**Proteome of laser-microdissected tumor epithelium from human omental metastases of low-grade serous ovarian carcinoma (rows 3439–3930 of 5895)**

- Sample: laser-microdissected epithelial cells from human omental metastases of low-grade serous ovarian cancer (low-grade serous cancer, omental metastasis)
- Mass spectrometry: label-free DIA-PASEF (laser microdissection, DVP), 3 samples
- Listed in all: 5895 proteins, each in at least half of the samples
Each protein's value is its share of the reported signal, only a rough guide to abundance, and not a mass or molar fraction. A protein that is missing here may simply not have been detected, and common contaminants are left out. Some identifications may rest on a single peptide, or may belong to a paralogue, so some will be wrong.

| gene name | accession | abundance (ppm) |
| --- | --- | --- |
| DAG1 | Q14118 | 25 |
| GSTM2 | P28161 | 25 |
| DNAH10 | Q8IVF4 | 25 |
| CHP1 | Q99653 | 25 |
| NECAB2 | Q7Z6G3 | 25 |
| SCAF8 | Q9UPN6 | 25 |
| ANXA8 | P13928 | 25 |
| CUX1 | Q13948 | 25 |
| TNPO2 | O14787 | 25 |
| MRPL22 | Q9NWU5 | 25 |
| DDX39A | O00148 | 25 |
| UNG | P13051 | 25 |
| UTP15 | Q8TED0 | 25 |
| WDR75 | Q8IWA0 | 25 |
| CIAO3 | Q9H6Q4 | 25 |
| SEH1L | Q96EE3 | 25 |
| PPP2CA | P67775 | 25 |
| RHOC | P08134 | 25 |
| EIF2AK2 | P19525 | 25 |
| ARHGAP35 | Q9NRY4 | 25 |
| COX7C | P15954 | 25 |
| CCDC93 | Q567U6 | 25 |
| GALNS | P34059 | 25 |
| SMPD2 | O60906 | 25 |
| ENOPH1 | Q9UHY7 | 25 |
| WDR91 | A4D1P6 | 25 |
| IGFBP7 | Q16270 | 25 |
| FKBP7 | Q9Y680 | 25 |
| VPS35L | Q7Z3J2 | 25 |
| PIGK | Q92643 | 25 |
| LPIN1 | Q14693 | 25 |
| TMCC3 | Q9ULS5 | 25 |
| USE1 | Q9NZ43 | 25 |
| PHYHD1 | Q5SRE7 | 25 |
| P4HA2 | O15460 | 25 |
| HARS2 | P49590 | 25 |
| ADAM9 | Q13443 | 25 |
| WDR70 | Q9NW82 | 25 |
| RNF20 | Q5VTR2 | 25 |
| HMG20B | Q9P0W2 | 25 |
| SUDS3 | Q9H7L9 | 25 |
| RUNDC3A | Q59EK9 | 25 |
| FUCA1 | P04066 | 25 |
| DOCK1 | Q14185 | 25 |
| TLE1 | Q04724 | 25 |
| KPNA6 | O60684 | 25 |
| SPATS2L | Q9NUQ6 | 25 |
| PRCC | Q92733 | 25 |
| IFT140 | Q96RY7 | 25 |
| SLC66A3 | Q8N755 | 25 |
| RAD21 | O60216 | 25 |
| ELMO1 | Q92556 | 25 |
| TXK | P42681 | 24 |
| NDUFAF3 | Q9BU61 | 24 |
| BBS7 | Q8IWZ6 | 24 |
| SCIN | Q9Y6U3 | 24 |
| NCAM1 | P13591 | 24 |
| UFSP2 | Q9NUQ7 | 24 |
| CD109 | Q6YHK3 | 24 |
| MAP2 | P11137 | 24 |
| MAOB | P27338 | 24 |
| RGS10 | O43665 | 24 |
| HDDC2 | Q7Z4H3 | 24 |
| OTUD7B | Q6GQQ9 | 24 |
| ERBB2 | P04626 | 24 |
| AHCYL2 | Q96HN2 | 24 |
| F12 | P00748 | 24 |
| AGPAT5 | Q9NUQ2 | 24 |
| CASP1 | P29466 | 24 |
| SMAP1 | Q8IYB5 | 24 |
| ABRAXAS2 | Q15018 | 24 |
| SPOUT1 | Q5T280 | 24 |
| WT1 | P19544 | 24 |
| FYCO1 | Q9BQS8 | 24 |
| TRIP11 | Q15643 | 24 |
| STRN | O43815 | 24 |
| SPECC1 | Q5M775 | 24 |
| LTBP1 | Q14766 | 24 |
| MIA3 | Q5JRA6 | 24 |
| NIFK | Q9BYG3 | 24 |
| QRICH1 | Q2TAL8 | 24 |
| TRRAP | Q9Y4A5 | 24 |
| ARHGAP18 | Q8N392 | 24 |
| SUPV3L1 | Q8IYB8 | 24 |
| SPAG9 | O60271 | 24 |
| HSPB8 | Q9UJY1 | 24 |
| MICOS13 | Q5XKP0 | 24 |
| GYS1 | P13807 | 24 |
| NME7 | Q9Y5B8 | 24 |
| GAPVD1 | Q14C86 | 24 |
| FAM20B | O75063 | 24 |
| PACSIN3 | Q9UKS6 | 24 |
| DHX16 | O60231 | 24 |
| MOV10 | Q9HCE1 | 24 |
| APOBEC3F | Q8IUX4 | 24 |
| FN3K | Q9H479 | 24 |
| NDRG3 | Q9UGV2 | 24 |
| TMUB1 | Q9BVT8 | 24 |
| SUMF2 | Q8NBJ7 | 24 |
| ATM | Q13315 | 24 |
| TERF2 | Q15554 | 24 |
| MT-ND5 | P03915 | 24 |
| GLRX5 | Q86SX6 | 24 |
| PPP2R5A | Q15172 | 24 |
| PRRC2A | P48634 | 24 |
| SERPINB9 | P50453 | 24 |
| BPTF | Q12830 | 24 |
| URB1 | O60287 | 24 |
| EML3 | Q32P44 | 24 |
| ARHGAP8 | P85298 | 24 |
| KIRREL1 | Q96J84 | 24 |
| SEL1L | Q9UBV2 | 24 |
| FUT8 | Q9BYC5 | 24 |
| CC2D1A | Q6P1N0 | 24 |
| DECR2 | Q9NUI1 | 24 |
| PLOD1 | Q02809 | 24 |
| CCDC59 | Q9P031 | 24 |
| ATP5IF1 | Q9UII2 | 24 |
| PPAN | Q9NQ55 | 24 |
| GSK3B | P49841 | 24 |
| UAP1L1 | Q3KQV9 | 24 |
| CHMP2B | Q9UQN3 | 24 |
| RPP30 | P78346 | 24 |
| RPS6KA5 | O75582 | 24 |
| MRPS18A | Q9NVS2 | 24 |
| C4BPA | P04003 | 24 |
| ARL2 | P36404 | 24 |
| KLC3 | Q6P597 | 24 |
| NOL6 | Q9H6R4 | 23 |
| STRBP | Q96SI9 | 23 |
| PLEKHA5 | Q9HAU0 | 23 |
| RRAS2 | P62070 | 23 |
| TIMM8B | Q9Y5J9 | 23 |
| ODR4 | Q5SWX8 | 23 |
| RPF1 | Q9H9Y2 | 23 |
| ZNF787 | Q6DD87 | 23 |
| CMTM3 | Q96MX0 | 23 |
| SPATA13 | Q96N96 | 23 |
| ARHGEF1 | Q92888 | 23 |
| NOL11 | Q9H8H0 | 23 |
| RPRD2 | Q5VT52 | 23 |
| INTS12 | Q96CB8 | 23 |
| PRRC1 | Q96M27 | 23 |
| NTN1 | O95631 | 23 |
| POGZ | Q7Z3K3 | 23 |
| AGTRAP | Q6RW13 | 23 |
| RNPS1 | Q15287 | 23 |
| CTDP1 | Q9Y5B0 | 23 |
| PPP1R8 | Q12972 | 23 |
| MRPL57 | Q9BQC6 | 23 |
| CTPS1 | P17812 | 23 |
| PDK3 | Q15120 | 23 |
| DYNC2H1 | Q8NCM8 | 23 |
| ACAD10 | Q6JQN1 | 23 |
| TTC9C | Q8N5M4 | 23 |
| CDK18 | Q07002 | 23 |
| CAPN5 | O15484 | 23 |
| PPP4R3A | Q6IN85 | 23 |
| OS9 | Q13438 | 23 |
| VIPAS39 | Q9H9C1 | 23 |
| CELSR1 | Q9NYQ6 | 23 |
| ASCC2 | Q9H1I8 | 23 |
| DGKA | P23743 | 23 |
| SRFBP1 | Q8NEF9 | 23 |
| PCID2 | Q5JVF3 | 23 |
| TOMM40 | O96008 | 23 |
| USP4 | Q13107 | 23 |
| PNO1 | Q9NRX1 | 23 |
| WDR89 | Q96FK6 | 23 |
| DNAJA4 | Q8WW22 | 23 |
| POLR1A | O95602 | 23 |
| POFUT1 | Q9H488 | 23 |
| HKDC1 | Q2TB90 | 23 |
| WDR11 | Q9BZH6 | 23 |
| APOC2 | P02655 | 23 |
| SHC1 | P29353 | 23 |
| ATG4B | Q9Y4P1 | 23 |
| EBP | Q15125 | 23 |
| BIN1 | O00499 | 23 |
| SCRN2 | Q96FV2 | 23 |
| PXN | P49023 | 23 |
| ABI2 | Q9NYB9 | 23 |
| NR2F6 | P10588 | 23 |
| RAP1A | P62834 | 23 |
| BNIP1 | Q12981 | 23 |
| NELFA | Q9H3P2 | 23 |
| FAM136A | Q96C01 | 23 |
| FNDC3A | Q9Y2H6 | 23 |
| ELP1 | O95163 | 23 |
| LRRC57 | Q8N9N7 | 23 |
| RER1 | O15258 | 23 |
| PPM1F | P49593 | 23 |
| RANBP10 | Q6VN20 | 23 |
| CA13 | Q8N1Q1 | 23 |
| CLIP1 | P30622 | 23 |
| CDC23 | Q9UJX2 | 23 |
| PARP14 | Q460N5 | 23 |
| ANK1 | P16157 | 23 |
| MYL6B | P14649 | 23 |
| ANKHD1 | Q8IWZ3 | 23 |
| CWC27 | Q6UX04 | 23 |
| RAB11FIP1 | Q6WKZ4 | 23 |
| GGA2 | Q9UJY4 | 23 |
| KDM8 | Q8N371 | 23 |
| CIAO1 | O76071 | 23 |
| CENPA | P49450 | 23 |
| PRMT6 | Q96LA8 | 23 |
| CTHRC1 | Q96CG8 | 23 |
| LIMK2 | P53671 | 23 |
| RHPN1 | Q8TCX5 | 23 |
| PLEKHF1 | Q96S99 | 23 |
| GGCT | O75223 | 23 |
| NOS1AP | O75052 | 23 |
| ACTR10 | Q9NZ32 | 23 |
| LMCD1 | Q9NZU5 | 23 |
| NUDT4 | Q9NZJ9 | 23 |
| SLC16A3 | O15427 | 23 |
| HEPACAM2 | A8MVW5 | 23 |
| SYNE1 | Q8NF91 | 23 |
| GNS | P15586 | 23 |
| PHF23 | Q9BUL5 | 23 |
| GTF2E1 | P29083 | 23 |
| MPHOSPH6 | Q99547 | 22 |
| C1QC | P02747 | 22 |
| TMBIM6 | P55061 | 22 |
| SULT1A3/SULT1A4 | P0DMM9 | 22 |
| KPNA2 | P52292 | 22 |
| ZHX2 | Q9Y6X8 | 22 |
| POLR3C | Q9BUI4 | 22 |
| TPBG | Q13641 | 22 |
| UBE4A | Q14139 | 22 |
| NGLY1 | Q96IV0 | 22 |
| RALGAPA2 | Q2PPJ7 | 22 |
| TLK2 | Q86UE8 | 22 |
| CKMT2 | P17540 | 22 |
| GLB1 | P16278 | 22 |
| RAB43 | Q86YS6 | 22 |
| DDX10 | Q13206 | 22 |
| SCPEP1 | Q9HB40 | 22 |
| SCLT1 | Q96NL6 | 22 |
| TXN2 | Q99757 | 22 |
| HSPA14 | Q0VDF9 | 22 |
| TAP1 | Q03518 | 22 |
| DGUOK | Q16854 | 22 |
| CDKN2AIP | Q9NXV6 | 22 |
| MRPL53 | Q96EL3 | 22 |
| CLPB | Q9H078 | 22 |
| GFM2 | Q969S9 | 22 |
| SLC12A4 | Q9UP95 | 22 |
| RNF220 | Q5VTB9 | 22 |
| LSG1 | Q9H089 | 22 |
| MAN2A1 | Q16706 | 22 |
| ITSN1 | Q15811 | 22 |
| UTP11 | Q9Y3A2 | 22 |
| TRIM56 | Q9BRZ2 | 22 |
| INTS8 | Q75QN2 | 22 |
| NDUFAF2 | Q8N183 | 22 |
| BCKDK | O14874 | 22 |
| ODAD3 | A5D8V7 | 22 |
| HTATIP2 | Q9BUP3 | 22 |
| TATDN1 | Q6P1N9 | 22 |
| IQSEC1 | Q6DN90 | 22 |
| DTNB | O60941 | 22 |
| NEIL2 | Q969S2 | 22 |
| FAM50A | Q14320 | 22 |
| NDUFAF4 | Q9P032 | 22 |
| WDR45B | Q5MNZ6 | 22 |
| NECTIN4 | Q96NY8 | 22 |
| TMEM231 | Q9H6L2 | 22 |
| SLC39A10 | Q9ULF5 | 22 |
| NT5C2 | P49902 | 22 |
| MTOR | P42345 | 22 |
| NOB1 | Q9ULX3 | 22 |
| H3-2 | A0A590UJL8 | 22 |
| CUL2 | Q13617 | 22 |
| EXOC1 | Q9NV70 | 22 |
| ESRP2 | Q9H6T0 | 22 |
| DDHD2 | O94830 | 22 |
| RABIF | P47224 | 22 |
| VANGL1 | Q8TAA9 | 22 |
| GOLGA3 | Q08378 | 22 |
| ECI2 | O75521 | 22 |
| TAOK3 | Q9H2K8 | 22 |
| PIGT | Q969N2 | 22 |
| IGKV1-5 | P01602 | 22 |
| ASCC3 | Q8N3C0 | 22 |
| HSCB | Q8IWL3 | 22 |
| OTUD4 | Q01804 | 22 |
| RBM19 | Q9Y4C8 | 22 |
| BCL7C | Q8WUZ0 | 22 |
| FCHO2 | Q0JRZ9 | 22 |
| SPATA18 | Q8TC71 | 22 |
| KLC2 | Q9H0B6 | 22 |
| STX12 | Q86Y82 | 22 |
| DIS3L2 | Q8IYB7 | 22 |
| PDLIM3 | Q53GG5 | 22 |
| SLC1A5 | Q15758 | 22 |
| EGLN1 | Q9GZT9 | 22 |
| PPP6R2 | O75170 | 22 |
| SYTL1 | Q8IYJ3 | 22 |
| AGO3 | Q9H9G7 | 22 |
| INTS9 | Q9NV88 | 22 |
| LENG9 | Q96B70 | 22 |
| EXOC5 | O00471 | 22 |
| SPART | Q8N0X7 | 22 |
| PBX2 | P40425 | 22 |
| CFI | P05156 | 22 |
| PARP10 | Q53GL7 | 22 |
| NMRAL1 | Q9HBL8 | 22 |
| RAB6B | Q9NRW1 | 21 |
| MRPL54 | Q6P161 | 21 |
| CYP27A1 | Q02318 | 21 |
| AIF1L | Q9BQI0 | 21 |
| ETV6 | P41212 | 21 |
| CLDN1 | O95832 | 21 |
| GSTA3 | Q16772 | 21 |
| CDK4 | P11802 | 21 |
| PSME3IP1 | Q9GZU8 | 21 |
| SERPINF2 | P08697 | 21 |
| FPGT | O14772 | 21 |
| ADH1B | P00325 | 21 |
| IGF1R | P08069 | 21 |
| SLC52A2 | Q9HAB3 | 21 |
| CTBS | Q01459 | 21 |
| MAP7D1 | Q3KQU3 | 21 |
| NRDC | O43847 | 21 |
| UBE2Q1 | Q7Z7E8 | 21 |
| UCHL5 | Q9Y5K5 | 21 |
| RHBDD1 | Q8TEB9 | 21 |
| HACD2 | Q6Y1H2 | 21 |
| PHKA2 | P46019 | 21 |
| CSNK1E | P49674 | 21 |
| CD14 | P08571 | 21 |
| HPF1 | Q9NWY4 | 21 |
| COL10A1 | Q03692 | 21 |
| AP1G2 | O75843 | 21 |
| PCDH1 | Q08174 | 21 |
| PROS1 | P07225 | 21 |
| RBM33 | Q96EV2 | 21 |
| MRPS10 | P82664 | 21 |
| CHD2 | O14647 | 21 |
| XRN1 | Q8IZH2 | 21 |
| DEPTOR | Q8TB45 | 21 |
| IFT56 | A0AVF1 | 21 |
| GPHN | Q9NQX3 | 21 |
| MEF2D | Q14814 | 21 |
| F13A1 | P00488 | 21 |
| ACADS | P16219 | 21 |
| MYD88 | Q99836 | 21 |
| SEC24D | O94855 | 21 |
| GFOD2 | Q3B7J2 | 21 |
| NAB2 | Q15742 | 21 |
| COG1 | Q8WTW3 | 21 |
| NTMT1 | Q9BV86 | 21 |
| IFT81 | Q8WYA0 | 21 |
| TSC22D4 | Q9Y3Q8 | 21 |
| NID2 | Q14112 | 21 |
| PTPN1 | P18031 | 21 |
| IGFALS | P35858 | 21 |
| CERS4 | Q9HA82 | 21 |
| NUMBL | Q9Y6R0 | 21 |
| CRACDL | Q6NV74 | 21 |
| ALOX5 | P09917 | 21 |
| CDS1 | Q92903 | 21 |
| TRPM4 | Q8TD43 | 21 |
| POFUT2 | Q9Y2G5 | 21 |
| PPP5C | P53041 | 21 |
| CUL7 | Q14999 | 21 |
| ENDOG | Q14249 | 21 |
| STAT5A | P42229 | 21 |
| TMEM192 | Q8IY95 | 21 |
| UBE2Z | Q9H832 | 21 |
| ALG6 | Q9Y672 | 21 |
| RELCH | Q9P260 | 21 |
| PRKD2 | Q9BZL6 | 21 |
| CARMIL1 | Q5VZK9 | 21 |
| TBC1D5 | Q92609 | 21 |
| FXR2 | P51116 | 21 |
| SEC62 | Q99442 | 21 |
| CETN2 | P41208 | 21 |
| TRIM2 | Q9C040 | 21 |
| HOOK2 | Q96ED9 | 21 |
| UVRAG | Q9P2Y5 | 21 |
| KLF5 | Q13887 | 21 |
| GBP2 | P32456 | 21 |
| THBS3 | P49746 | 21 |
| RCL1 | Q9Y2P8 | 21 |
| NDRG2 | Q9UN36 | 21 |
| RCOR1 | Q9UKL0 | 21 |
| MIOS | Q9NXC5 | 21 |
| ATXN7L3B | Q96GX2 | 21 |
| NRBP2 | Q9NSY0 | 21 |
| CTSG | P08311 | 21 |
| ZFP36L1 | Q07352 | 21 |
| UTP4 | Q969X6 | 21 |
| GDPD3 | Q7L5L3 | 21 |
| COPS8 | Q99627 | 21 |
| ACSL5 | Q9ULC5 | 21 |
| PTP4A1 | Q93096 | 21 |
| SQSTM1 | Q13501 | 21 |
| HAX1 | O00165 | 21 |
| ARHGAP17 | Q68EM7 | 21 |
| CCDC43 | Q96MW1 | 20 |
| KDM2A | Q9Y2K7 | 20 |
| LRRC40 | Q9H9A6 | 20 |
| EXOC7 | Q9UPT5 | 20 |
| WASHC2C | Q9Y4E1 | 20 |
| DCK | P27707 | 20 |
| MT-ND2 | P03891 | 20 |
| RNASET2 | O00584 | 20 |
| GGT7 | Q9UJ14 | 20 |
| IGKV3D-15 | A0A087WSY6 | 20 |
| SLC44A1 | Q8WWI5 | 20 |
| FHL3 | Q13643 | 20 |
| DST | Q03001 | 20 |
| EXOC6B | Q9Y2D4 | 20 |
| TM9SF1 | O15321 | 20 |
| ARHGAP5 | Q13017 | 20 |
| CASP7 | P55210 | 20 |
| RALGAPB | Q86X10 | 20 |
| PLOD2 | O00469 | 20 |
| TMEM263 | Q8WUH6 | 20 |
| OCIAD2 | Q56VL3 | 20 |
| SHTN1 | A0MZ66 | 20 |
| CNOT9 | Q92600 | 20 |
| GRAMD1C | Q8IYS0 | 20 |
| CHCHD5 | Q9BSY4 | 20 |
| USP8 | P40818 | 20 |
| VIRMA | Q69YN4 | 20 |
| FKBP5 | Q13451 | 20 |
| CNOT2 | Q9NZN8 | 20 |
| RAI14 | Q9P0K7 | 20 |
| AAK1 | Q2M2I8 | 20 |
| MTG1 | Q9BT17 | 20 |
| GOLPH3 | Q9H4A6 | 20 |
| TBK1 | Q9UHD2 | 20 |
| IGKV4-1 | P06312 | 20 |
| PIN4 | Q9Y237 | 20 |
| DPY19L1 | A0A1B0GW05 | 20 |
| CYSTM1 | Q9H1C7 | 20 |
| AGT | P01019 | 20 |
| MRPL1 | Q9BYD6 | 20 |
| RBFOX2 | O43251 | 20 |
| PYCR2 | Q96C36 | 20 |
| DCDC1 | M0R2J8 | 20 |
| MAPKAPK2 | P49137 | 20 |
| PRUNE1 | Q86TP1 | 20 |
| HOXB4 | P17483 | 20 |
| KPNA1 | P52294 | 20 |
| RBM5 | P52756 | 20 |
| TAB1 | Q15750 | 20 |
| TRMT61A | Q96FX7 | 20 |
| ARID2 | Q68CP9 | 20 |
| OSBPL10 | Q9BXB5 | 20 |
| AFM | P43652 | 20 |
| MRPL40 | Q9NQ50 | 20 |
| EXOSC2 | Q13868 | 20 |
| TBRG4 | Q969Z0 | 20 |
| UACA | Q9BZF9 | 20 |
| TRMT6 | Q9UJA5 | 20 |
| ARMCX2 | Q7L311 | 20 |
| MMUT | P22033 | 20 |
| BUD23 | O43709 | 20 |
| RB1CC1 | Q8TDY2 | 20 |
| POLG2 | Q9UHN1 | 20 |
| ZCCHC8 | Q6NZY4 | 20 |
| NUDT19 | A8MXV4 | 20 |
| GPR107 | Q5VW38 | 20 |
| CNNM3 | Q8NE01 | 20 |
| VRK1 | Q99986 | 20 |
| TRMT5 | Q32P41 | 20 |
| SYS1 | Q8N2H4 | 20 |
| NDUFA11 | Q86Y39 | 20 |
| BORCS7 | Q96B45 | 20 |
| DNAJC13 | O75165 | 20 |
| IGKV3D-20 | A0A0C4DH25 | 20 |
| PSMG1 | O95456 | 20 |
| PPP1R2 | P41236 | 20 |
| DNAAF10 | Q96MX6 | 20 |
| ARFGEF2 | Q9Y6D5 | 20 |
| KLK10 | O43240 | 20 |
| AKAP9 | Q99996 | 20 |
| BID | P55957 | 20 |
| HERC4 | Q5GLZ8 | 20 |
| TFIP11 | Q9UBB9 | 20 |
| XPO5 | Q9HAV4 | 20 |
| CFAP45 | Q9UL16 | 20 |
| NAAA | Q02083 | 20 |
| ARMC1 | Q9NVT9 | 20 |
| SPTLC2 | O15270 | 20 |
| GCC2 | Q8IWJ2 | 20 |
| MBOAT1 | Q6ZNC8 | 20 |